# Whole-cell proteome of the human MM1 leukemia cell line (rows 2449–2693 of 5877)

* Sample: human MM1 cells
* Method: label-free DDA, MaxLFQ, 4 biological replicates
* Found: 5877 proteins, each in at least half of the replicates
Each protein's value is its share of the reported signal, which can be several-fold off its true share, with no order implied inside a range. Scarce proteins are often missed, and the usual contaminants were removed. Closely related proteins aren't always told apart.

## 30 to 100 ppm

| gene | protein name |
| --- | --- |
| AAAS | Aladin |
| AARS2 | Alanine--tRNA ligase, mitochondrial |
| AATF | Protein AATF |
| ABCB7 | Iron-sulfur clusters transporter ABCB7, mitochondrial |
| ACAA1 | 3-ketoacyl-CoA thiolase, peroxisomal |
| ACAP2 | Arf-GAP with coiled-coil, ANK repeat and PH domain-containing protein 2 |
| ACOT7 | Cytosolic acyl coenzyme A thioester hydrolase |
| ACOX1 | Peroxisomal acyl-coenzyme A oxidase 1 |
| ACSF2 | Medium-chain acyl-CoA ligase ACSF2, mitochondrial |
| ACSS2 | Acetyl-coenzyme A synthetase, cytoplasmic |
| ACTR1A | Alpha-centractin |
| ADPRS | ADP-ribosylhydrolase ARH3 |
| AFG2A | ATPase family gene 2 protein homolog A |
| AGL | Glycogen debranching enzyme |
| AKAP1 | A-kinase anchor protein 1, mitochondrial |
| ALDH3A2 | Aldehyde dehydrogenase family 3 member A2 |
| AMPD2 | AMP deaminase 2 |
| ANAPC1 | Anaphase-promoting complex subunit 1 |
| AP3M1 | AP-3 complex subunit mu-1 |
| AP3S1 | AP-3 complex subunit sigma-1 |
| ARFGAP1 | ADP-ribosylation factor GTPase-activating protein 1 |
| ARHGEF7 | Rho guanine nucleotide exchange factor 7 |
| ARMC1 | Armadillo repeat-containing protein 1 |
| ASPSCR1 | Tether containing UBX domain for GLUT4 |
| ATF1 | Cyclic AMP-dependent transcription factor ATF-1 |
| BABAM2 | BRISC and BRCA1-A complex member 2 |
| BCAT2 | Branched-chain-amino-acid aminotransferase, mitochondrial |
| BPNT2 | Golgi-resident adenosine 3',5'-bisphosphate 3'-phosphatase |
| BRCC3 | Lys-63-specific deubiquitinase BRCC36 |
| BTAF1 | TATA-binding protein-associated factor 172 |
| CBR3 | Carbonyl reductase [NADPH] 3 |
| CBS | Cystathionine beta-synthase |
| CCDC25 | Coiled-coil domain-containing protein 25 |
| CCDC43 | Coiled-coil domain-containing protein 43 |
| CCDC93 | Coiled-coil domain-containing protein 93 |
| CCNT1 | Cyclin-T1 |
| CDK2 | Cyclin-dependent kinase 2 |
| CGGBP1 | CGG triplet repeat-binding protein 1 |
| CHCHD4 | Mitochondrial intermembrane space import and assembly protein 40 |
| CHD2 | Chromodomain-helicase-DNA-binding protein 2 |
| CHMP4A | Charged multivesicular body protein 4a |
| CHMP7 | Charged multivesicular body protein 7 |
| CKAP2 | Cytoskeleton-associated protein 2 |
| CLASP1 | CLIP-associating protein 1 |
| CLPP | ATP-dependent Clp protease proteolytic subunit, mitochondrial |
| COX7B | Cytochrome c oxidase subunit 7B, mitochondrial |
| CRNKL1 | Crooked neck-like protein 1 |
| CROCC | Rootletin |
| CSTF2 | Cleavage stimulation factor subunit 2 |
| CTNNBL1 | Beta-catenin-like protein 1 |
| CTSH | Pro-cathepsin H |
| CUL5 | Cullin-5 |
| CYBA | Cytochrome b-245 light chain |
| DCAF7 | DDB1- and CUL4-associated factor 7 |
| DDX10 | Probable ATP-dependent RNA helicase DDX10 |
| DDX41 | Probable ATP-dependent RNA helicase DDX41 |
| DHFR | Dihydrofolate reductase |
| DHX29 | ATP-dependent RNA helicase DHX29 |
| DOCK11 | Dedicator of cytokinesis protein 11 |
| EIF2AK2 | Interferon-induced, double-stranded RNA-activated protein kinase |
| EIF2B5 | Translation initiation factor eIF2B subunit epsilon |
| ELF1 | ETS-related transcription factor Elf-1 |
| EMP3 | Epithelial membrane protein 3 |
| EXOC2 | Exocyst complex component 2 |
| EXOC3 | Exocyst complex component 3 |
| EXOSC8 | Exosome complex component RRP43 |
| FAM136A | Protein FAM136A |
| FCGR1A/FCGR1BP | High affinity immunoglobulin gamma Fc receptor I |
| FCGRT | IgG receptor FcRn large subunit p51 |
| FN3KRP | Ketosamine-3-kinase |
| FOXK1 | Forkhead box protein K1 |
| GABARAPL2 | Gamma-aminobutyric acid receptor-associated protein-like 2 |
| GABPA | GA-binding protein alpha chain |
| GALM | Galactose mutarotase |
| GCLC | Glutamate--cysteine ligase catalytic subunit |
| GCLM | Glutamate--cysteine ligase regulatory subunit |
| GGA3 | ADP-ribosylation factor-binding protein GGA3 |
| GLUL | Glutamine synthetase |
| GMPPA | Mannose-1-phosphate guanylyltransferase regulatory subunit alpha |
| GNAI3 | Guanine nucleotide-binding protein G(i) subunit alpha-3 |
| GNL2 | Nucleolar GTP-binding protein 2 |
| GNPAT | Dihydroxyacetone phosphate acyltransferase |
| GPKOW | G-patch domain and KOW motifs-containing protein |
| GSDMD | Gasdermin-D |
| GTPBP1 | GTP-binding protein 1 |
| HACD3 | Very-long-chain (3R)-3-hydroxyacyl-CoA dehydratase 3 |
| HCCS | Holocytochrome c-type synthase |
| HEBP1 | Heme-binding protein 1 |
| HMGN5 | High mobility group nucleosome-binding domain-containing protein 5 |
| HOMER3 | Homer protein homolog 3 |
| HSPA4L | Heat shock 70 kDa protein 4L |
| IDH3G | Isocitrate dehydrogenase [NAD] subunit gamma, mitochondrial |
| IRAK3 | Interleukin-1 receptor-associated kinase 3 |
| IRF5 | Interferon regulatory factor 5 |
| IST1 | IST1 homolog |
| KNTC1 | Kinetochore-associated protein 1 |
| L3MBTL2 | Lethal(3)malignant brain tumor-like protein 2 |
| LAS1L | Ribosomal biogenesis protein LAS1L |
| LCLAT1 | Lysocardiolipin acyltransferase 1 |
| LGALS3 | Galectin-3 |
| LRMDA | Leucine-rich melanocyte differentiation-associated protein |
| LRRFIP2 | Leucine-rich repeat flightless-interacting protein 2 |
| LSM12 | Protein LSM12 |
| LSM2 | U6 snRNA-associated Sm-like protein LSm2 |
| MAP7D3 | MAP7 domain-containing protein 3 |
| METTL13 | eEF1A lysine and N-terminal methyltransferase |
| MFAP1 | Microfibrillar-associated protein 1 |
| MICOS13 | MICOS complex subunit MIC13 |
| MICU1 | Calcium uptake protein 1, mitochondrial |
| MPG | DNA-3-methyladenine glycosylase |
| MPP1 | 55 kDa erythrocyte membrane protein |
| MRPL14 | Large ribosomal subunit protein uL14m |
| MRPL15 | Large ribosomal subunit protein uL15m |
| MRPL39 | Large ribosomal subunit protein mL39 |
| MRPL44 | Large ribosomal subunit protein mL44 |
| MRPS16 | Small ribosomal subunit protein bS16m |
| MRPS25 | Small ribosomal subunit protein mS25 |
| MTPAP | Poly(A) RNA polymerase, mitochondrial |
| NBAS | NBAS subunit of NRZ tethering complex |
| NDUFA6 | NADH dehydrogenase [ubiquinone] 1 alpha subcomplex subunit 6 |
| NDUFB5 | NADH dehydrogenase [ubiquinone] 1 beta subcomplex subunit 5, mitochondrial |
| NDUFB7 | NADH dehydrogenase [ubiquinone] 1 beta subcomplex subunit 7 |
| NDUFB9 | NADH dehydrogenase [ubiquinone] 1 beta subcomplex subunit 9 |
| NDUFS5 | NADH dehydrogenase [ubiquinone] iron-sulfur protein 5 |
| NHP2 | H/ACA ribonucleoprotein complex subunit 2 |
| NIF3L1 | NIF3-like protein 1 |
| NIP7 | 60S ribosome subunit biogenesis protein NIP7 homolog |
| NOC3L | Nucleolar complex protein 3 homolog |
| NSD3 | Histone-lysine N-methyltransferase NSD3 |
| NUP35 | Nucleoporin NUP35 |
| NUSAP1 | Nucleolar and spindle-associated protein 1 |
| ORC2 | Origin recognition complex subunit 2 |
| OS9 | Protein OS-9 |
| OXA1L | Mitochondrial inner membrane protein OXA1L |
| PAF1 | RNA polymerase II-associated factor 1 homolog |
| PEF1 | Peflin |
| PHF3 | PHD finger protein 3 |
| PLCB3 | 1-phosphatidylinositol 4,5-bisphosphate phosphodiesterase beta-3 |
| POGLUT3 | Protein O-glucosyltransferase 3 |
| POLA2 | DNA polymerase alpha subunit B |
| POLR1C | DNA-directed RNA polymerases I and III subunit RPAC1 |
| POLR2E | DNA-directed RNA polymerases I, II, and III subunit RPABC1 |
| POMP | Proteasome maturation protein |
| PPIL4 | Peptidyl-prolyl cis-trans isomerase-like 4 |
| PPM1F | Protein phosphatase 1F |
| PPP2R1B | Serine/threonine-protein phosphatase 2A 65 kDa regulatory subunit A beta isoform |
| PPP4R3A | Serine/threonine-protein phosphatase 4 regulatory subunit 3A |
| PPP6C | Serine/threonine-protein phosphatase 6 catalytic subunit |
| PRAM1 | PML-RARA-regulated adapter molecule 1 |
| PRIM1 | DNA primase small subunit |
| PRIM2 | DNA primase large subunit |
| PRRC1 | Protein PRRC1 |
| PSMF1 | Proteasome inhibitor PI31 subunit |
| PSMG1 | Proteasome assembly chaperone 1 |
| PSTPIP2 | Proline-serine-threonine phosphatase-interacting protein 2 |
| PTCD1 | Pentatricopeptide repeat-containing protein 1, mitochondrial |
| PTPN12 | Tyrosine-protein phosphatase non-receptor type 12 |
| PTPN2 | Tyrosine-protein phosphatase non-receptor type 2 |
| PUM1 | Pumilio homolog 1 |
| PUS7 | Pseudouridylate synthase 7 homolog |
| PYCR1 | Pyrroline-5-carboxylate reductase 1, mitochondrial |
| RAB11B | Ras-related protein Rab-11B |
| RANBP3 | Ran-binding protein 3 |
| RASAL3 | RAS protein activator like-3 |
| RBM22 | Pre-mRNA-splicing factor RBM22 |
| RBM6 | RNA-binding protein 6 |
| REEP6 | Receptor expression-enhancing protein 6 |
| REPS1 | RalBP1-associated Eps domain-containing protein 1 |
| RETSAT | All-trans-retinol 13,14-reductase |
| RFT1 | Man(5)GlcNAc(2)-PP-dolichol translocation protein RFT1 |
| RMC1 | Regulator of MON1-CCZ1 complex |
| RNASE6 | Ribonuclease K6 |
| RP2 | Protein XRP2 |
| RRP1B | Ribosomal RNA processing protein 1 homolog B |
| RRP9 | U3 small nucleolar RNA-interacting protein 2 |
| SBNO1 | Protein strawberry notch homolog 1 |
| SCAF4 | SR-related and CTD-associated factor 4 |
| SDAD1 | Protein SDA1 homolog |
| SDCBP | Syntenin-1 |
| SEC23A | Protein transport protein Sec23A |
| SELENOF | Selenoprotein F |
| SELENOH | Selenoprotein H |
| SERF2 | Small EDRK-rich factor 2 |
| SH3GL1 | Endophilin-A2 |
| SH3GLB2 | Endophilin-B2 |
| SIGMAR1 | Sigma non-opioid intracellular receptor 1 |
| SLC25A11 | Mitochondrial 2-oxoglutarate/malate carrier protein |
| SLC25A19 | Mitochondrial thiamine pyrophosphate carrier |
| SLC27A2 | Long-chain fatty acid transport protein 2 |
| SLC29A1 | Equilibrative nucleoside transporter 1 |
| SLC38A10 | Solute carrier family 38 member 10 |
| SMAD3 | Mothers against decapentaplegic homolog 3 |
| SMAP | Small acidic protein |
| SNX12 | Sorting nexin-12 |
| SPC24 | Kinetochore protein Spc24 |
| SPEN | Msx2-interacting protein |
| SPG21 | Maspardin |
| STAMBP | STAM-binding protein |
| SUGP2 | SURP and G-patch domain-containing protein 2 |
| SYAP1 | Synapse-associated protein 1 |
| SYPL1 | Synaptophysin-like protein 1 |
| TAP1 | Antigen peptide transporter 1 |
| TATDN1 | Deoxyribonuclease TATDN1 |
| TBC1D13 | TBC1 domain family member 13 |
| TBC1D15 | TBC1 domain family member 15 |
| TES | Testin |
| TEX264 | Testis-expressed protein 264 |
| TFIP11 | Tuftelin-interacting protein 11 |
| THOC6 | THO complex subunit 6 |
| TM9SF3 | Transmembrane 9 superfamily member 3 |
| TMED8 | Protein TMED8 |
| TMEM97 | Sigma intracellular receptor 2 |
| TNFAIP2 | Tumor necrosis factor alpha-induced protein 2 |
| TOLLIP | Toll-interacting protein |
| TOMM22 | Mitochondrial import receptor subunit TOM22 homolog |
| TONSL | Tonsoku-like protein |
| TP53RK | EKC/KEOPS complex subunit TP53RK |
| TRIM21 | E3 ubiquitin-protein ligase TRIM21 |
| TXNDC9 | Thioredoxin domain-containing protein 9 |
| UBLCP1 | Ubiquitin-like domain-containing CTD phosphatase 1 |
| UBXN4 | UBX domain-containing protein 4 |
| UFD1 | Ubiquitin recognition factor in ER-associated degradation protein 1 |
| UFM1 | Ubiquitin-fold modifier 1 |
| UGDH | UDP-glucose 6-dehydrogenase |
| UQCR10 | Cytochrome b-c1 complex subunit 9 |
| USP4 | Ubiquitin carboxyl-terminal hydrolase 4 |
| USP47 | Ubiquitin carboxyl-terminal hydrolase 47 |
| UTP20 | Small subunit processome component 20 homolog |
| UTP6 | U3 small nucleolar RNA-associated protein 6 homolog |
| VAC14 | Protein VAC14 homolog |
| VPS16 | Vacuolar protein sorting-associated protein 16 homolog |
| VPS18 | Vacuolar protein sorting-associated protein 18 homolog |
| VPS26A | Vacuolar protein sorting-associated protein 26A |
| VPS33A | Vacuolar protein sorting-associated protein 33A |
| VPS35L | VPS35 endosomal protein-sorting factor-like |
| WASHC5 | WASH complex subunit 5 |
| WDR3 | WD repeat-containing protein 3 |
| WIPF1 | WAS/WASL-interacting protein family member 1 |
| WTAP | Pre-mRNA-splicing regulator WTAP |
| YTHDC1 | YTH domain-containing protein 1 |
| ZCCHC8 | Zinc finger CCHC domain-containing protein 8 |
| ZMYM2 | Zinc finger MYM-type protein 2 |
| ZMYND8 | MYND-type zinc finger-containing chromatin reader ZMYND8 |
| ZNF598 | E3 ubiquitin-protein ligase ZNF598 |
| ZNRD2 | Protein ZNRD2 |